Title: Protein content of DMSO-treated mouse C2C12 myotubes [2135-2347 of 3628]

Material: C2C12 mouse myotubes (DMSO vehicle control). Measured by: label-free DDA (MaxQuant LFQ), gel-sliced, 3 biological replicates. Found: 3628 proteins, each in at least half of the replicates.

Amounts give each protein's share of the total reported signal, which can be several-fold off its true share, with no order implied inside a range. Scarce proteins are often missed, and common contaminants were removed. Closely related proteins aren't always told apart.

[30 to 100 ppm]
Actin-binding LIM protein 1 (Ablim1)
Mitochondrial 10-formyltetrahydrofolate dehydrogenase (Aldh1l2)
Mineralization regulator ANKH (Ankh)
Acidic leucine-rich nuclear phosphoprotein 32 family member E (Anp32e)
DCC-interacting protein 13-alpha (Appl1)
ADP-ribosylation factor GTPase-activating protein 1 (Arfgap1)
Armadillo repeat-containing X-linked protein 3 (Armcx3)
Autophagy protein 5 (Atg5)
V-type proton ATPase subunit S1 (Atp6ap1)
Ataxin-2-like protein (Atxn2l)
Mitotic checkpoint protein BUB3 (Bub3)
Caspase-6 (Casp6)
PAT complex subunit CCDC47 (Ccdc47)
Cadherin-13 (Cdh13)
Centrosomal protein of 97 kDa (Cep97)
Charged multivesicular body protein 1a (Chmp1a)
Acetylcholine receptor subunit beta (Chrnb1)
Probable cytosolic iron-sulfur protein assembly protein CIAO1 (Ciao1)
Claudin domain-containing protein 1 (Cldnd1)
Clathrin light chain B (Cltb)
Clustered mitochondria protein homolog (Cluh)
Cleavage stimulation factor subunit 1 (Cstf1)
Cardiotrophin-1 (Ctf1)
Cullin-5 (Cul5)
Small ribosomal subunit protein mS29 (Dap3)
DDB1- and CUL4-associated factor 8 (Dcaf8)
Dehydrogenase/reductase SDR family member 7 (Dhrs7)
Evolutionarily conserved signaling intermediate in Toll pathway, mitochondrial (Ecsit)
Eukaryotic translation initiation factor 3 subunit M (Eif3m)
Eukaryotic translation initiation factor 4 gamma 2 (Eif4g2)
Receptor tyrosine-protein kinase erbB-2 (Erbb2)
Fumarylacetoacetase (Fah)
Fermitin family homolog 2 (Fermt2)
Protein FRG1 (Frg1)
Far upstream element-binding protein 1 (Fubp1)
Polypeptide N-acetylgalactosaminyltransferase 2 (Galnt2)
Glutamine--fructose-6-phosphate aminotransferase [isomerizing] 1 (Gfpt1)
PDZ domain-containing protein GIPC1 (Gipc1)
Glypican-6 (Gpc6)
Glutamate receptor ionotropic, NMDA 2A (Grin2a)
E3 ubiquitin-protein ligase HECTD1 (Hectd1)
3-hydroxyisobutyryl-CoA hydrolase, mitochondrial (Hibch)
Heat shock 70 kDa protein 14 (Hspa14)
Immunity-related GTPase family M protein 1 (Irgm1)
Kinesin light chain 4 (Klc4)
Kelch-like protein 31 (Klhl31)
Lamin-B2 (Lmnb2)
Leiomodin-3 (Lmod3)
Leucine-rich repeat flightless-interacting protein 1 (Lrrfip1)
Latexin (Lxn)
Mediator of RNA polymerase II transcription subunit 30 (Med30)
[F-actin]-monooxygenase MICAL1 (Mical1)
Myeloid leukemia factor 2 (Mlf2)
Mortality factor 4-like protein 2 (Morf4l2)
Methylthioribose-1-phosphate isomerase (Mri1)
Myosin-8 (Myh8)
NEDD8-activating enzyme E1 regulatory subunit (Nae1)
Nck-associated protein 1 (Nckap1)
Kinetochore protein NDC80 homolog (Ndc80)
Nexilin (Nexn)
Cysteine desulfurase (Nfs1)
NHL repeat-containing protein 3 (Nhlrc3)
60S ribosome subunit biogenesis protein NIP7 homolog (Nip7)
Nuclear protein localization protein 4 homolog (Nploc4)
Nardilysin (Nrdc)
Oxysterol-binding protein-related protein 3 (Osbpl3)
Polyadenylate-binding protein 2 (Pabpn1)
PDZ domain-containing protein 11 (Pdzd11)
Procollagen-lysine,2-oxoglutarate 5-dioxygenase 1 (Plod1)
Serum paraoxonase/arylesterase 2 (Pon2)
cAMP-dependent protein kinase type II-beta regulatory subunit (Prkar2b)
Prostaglandin F2 receptor negative regulator (Ptgfrn)
Tyrosine-protein phosphatase non-receptor type 23 (Ptpn23)
Rab3 GTPase-activating protein non-catalytic subunit (Rab3gap2)
Ras-related protein Rab-4A (Rab4a)
Ran-binding protein 3 (Ranbp3)
Retinol dehydrogenase 13 (Rdh13)
Radixin (Rdx)
Required for excision 1-B domain-containing protein (Rex1bd)
RING finger protein 214 (Rnf214)
Regulatory-associated protein of mTOR (Rptor)
Myotubularin-related protein 5 (Sbf1)
Septin-8 (Septin8)
Gamma-sarcoglycan (Sgcg)
Sphingosine-1-phosphate lyase 1 (Sgpl1)
SLAIN motif-containing protein 2 (Slain2)
Stromal membrane-associated protein 1 (Smap1)
Serrate RNA effector molecule homolog (Srrt)
Serine/threonine/tyrosine-interacting-like protein 2 (Styxl2)
Inactive C-alpha-formylglycine-generating enzyme 2 (Sumf2)
SUN domain-containing protein 2 (Sun2)
TBC1 domain family member 1 (Tbc1d1)
Transducin beta-like protein 2 (Tbl2)
Transcription elongation factor A protein 1 (Tcea1)
Mitochondrial import receptor subunit TOM70 (Tomm70)
E3 ubiquitin-protein ligase TRIM47 (Trim47)
SUMO-activating enzyme subunit 2 (Uba2)
Uridine-cytidine kinase-like 1 (Uckl1)
Uridine 5'-monophosphate synthase (Umps)
Actin-binding protein WASF2 (Wasf2)
WW domain-binding protein 2 (Wbp2)

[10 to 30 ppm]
ATP-binding cassette sub-family D member 3 (Abcd3)
Active breakpoint cluster region-related protein (Abr)
Acetyl-CoA carboxylase 1 (Acaca)
Peroxisomal acyl-coenzyme A oxidase 1 (Acox1)
Actin-like protein 6A (Actl6a)
ADP-dependent glucokinase (Adpgk)
Delta-1-pyrroline-5-carboxylate dehydrogenase, mitochondrial (Aldh4a1)
4-trimethylaminobutyraldehyde dehydrogenase (Aldh9a1)
Adipocyte plasma membrane-associated protein (Apmap)
Actin-related protein 2/3 complex subunit 1B (Arpc1b)
V-type proton ATPase subunit d 1 (Atp6v0d1)
Caveolae-associated protein 3 (Cavin3)
Cell cycle and apoptosis regulator protein 2 (Ccar2)
Mitochondrial potassium channel (Ccdc51)
N-chimaerin (Chn1)
Cytoskeleton-associated protein 5 (Ckap5)
H(+)/Cl(-) exchange transporter 5 (Clcn5)
CAP-Gly domain-containing linker protein 1 (Clip1)
Bifunctional coenzyme A synthase (Coasy)
Collagen alpha-1(I) chain (Col1a1)
Copine-2 (Cpne2)
Ketimine reductase mu-crystallin (Crym)
Cullin-3 (Cul3)
Cullin-4A (Cul4a)
D-2-hydroxyglutarate dehydrogenase, mitochondrial (D2hgdh)
DCN1-like protein 5 (Dcun1d5)
Disks large homolog 1 (Dlg1)
DnaJ homolog subfamily C member 9 (Dnajc9)
Endothelin-converting enzyme 1 (Ece1)
Early endosome antigen 1 (Eea1)
Epidermal growth factor receptor substrate 15-like 1 (Eps15l1)
Constitutive coactivator of PPAR-gamma-like protein 1 (FAM120A)
Protein farnesyltransferase/geranylgeranyltransferase type-1 subunit alpha (Fnta)
GTPase-activating protein and VPS9 domain-containing protein 1 (Gapvd1)
FAD-linked sulfhydryl oxidase ALR (Gfer)
GRB10-interacting GYF protein 2 (Gigyf2)
Guanine nucleotide-binding protein G(q) subunit alpha (Gnaq)
HEAT repeat-containing protein 3 (Heatr3)
Heterogeneous nuclear ribonucleoprotein L-like (Hnrnpll)
HCLS1-binding protein 3 (Hs1bp3)
Interleukin enhancer-binding factor 2 (Ilf2)
Protein IMPACT (Impact)
Junctophilin-2 (Jph2)
E3 ubiquitin-protein ligase KCMF1 (Kcmf1)
Glutathione S-transferase LANCL1 (Lancl1)
La-related protein 1 (Larp1)
Leucine-rich repeat-containing protein 58 (Lrrc58)
Lysophospholipase-like protein 1 (Lyplal1)
E3 ubiquitin-protein ligase MARCHF5 (Marchf5)
Methyl-CpG-binding domain protein 3 (Mbd3)
Malonyl-CoA-acyl carrier protein transacylase, mitochondrial (Mcat)
Mesoderm-specific transcript protein (Mest)
Mannosyl-oligosaccharide glucosidase (Mogs)
Large ribosomal subunit protein uL1m (Mrpl1)
Large ribosomal subunit protein uL3m (Mrpl3)
Large ribosomal subunit protein mL38 (Mrpl38)
Mesothelin (Msln)
NGFI-A-binding protein 2 (Nab2)
NIF3-like protein 1 (Nif3l1)
Cancer-related nucleoside-triphosphatase homolog (Ntpcr)
NudC domain-containing protein 3 (Nudcd3)
Uridine diphosphate glucose pyrophosphatase NUDT14 (Nudt14)
Nucleoporin Nup43 (Nup43)
Opioid growth factor receptor (Ogfr)
UDP-N-acetylglucosamine--peptide N-acetylglucosaminyltransferase 110 kDa subunit (Ogt)
Alpha-parvin (Parva)
[Pyruvate dehydrogenase [acetyl-transferring]]-phosphatase 1, mitochondrial (Pdp1)
Phosphoribosylformylglycinamidine synthase (Pfas)
DNA-directed RNA polymerase II subunit RPB3 (Polr2c)
RelA-associated inhibitor (Ppp1r13l)
Serine/threonine-protein phosphatase 2A 56 kDa regulatory subunit gamma isoform (Ppp2r5c)
Paired mesoderm homeobox protein 1 (Prrx1/Prrx2)
RNA-binding protein Raly (Raly)
Ran GTPase-activating protein 1 (Rangap1)
RNA-binding protein 25 (Rbm25)
Reticulocalbin-3 (Rcn3)
Ribonuclease H2 subunit C (Rnaseh2c)
Ribonuclease T2-B (Rnaset2b/Rnaset2a)
E3 ubiquitin-protein ligase RNF114 (Rnf114)
Aminopeptidase B (Rnpep)
Large ribosomal subunit protein uL30-like 1 (Rpl7l1)
RNA 3'-terminal phosphate cyclase (RtcA)
Phosphatidylinositol-3-phosphatase SAC1 (Sacm1l)
Scaffold attachment factor B1 (Safb)
Secernin-2 (Scrn2)
SEC23-interacting protein (Sec23ip)
Translocation protein SEC63 homolog (Sec63)
Splicing factor 3A subunit 1 (Sf3a1)
Mothers against decapentaplegic homolog 2 (Smad2)
U5 small nuclear ribonucleoprotein 200 kDa helicase (Snrnp200)
Sorting nexin-9 (Snx9)
Spartin (Spart)
Supervillin (Svil)
SUZ RNA-binding domain-containing (Szrd1)
Tapasin (Tapbp)
Tubulin polyglutamylase complex subunit 1 (Tpgs1)
Transient receptor potential cation channel subfamily M member 1 (Trpm1)
Tetraspanin-7 (Tspan7)
Splicing factor U2AF 65 kDa subunit (U2af2)
Ubiquitin-protein ligase E3A (Ube3a)
UBX domain-containing protein 1 (Ubxn1)
Ubiquitin carboxyl-terminal hydrolase 4 (Usp4)
Ubiquitin carboxyl-terminal hydrolase 7 (Usp7)
Vacuolar protein sorting-associated protein 37C (Vps37c)
Vacuolar protein sorting-associated protein 45 (Vps45)
Syndetin (Vps50)
Vacuolar protein sorting-associated protein VTA1 homolog (Vta1)
WW domain-binding protein 11 (Wbp11)
WD repeat-containing protein 44 (Wdr44)
WD repeat domain phosphoinositide-interacting protein 3 (Wdr45b)
Methylosome protein WDR77 (Wdr77)
Serine/threonine-protein kinase WNK1 (Wnk1)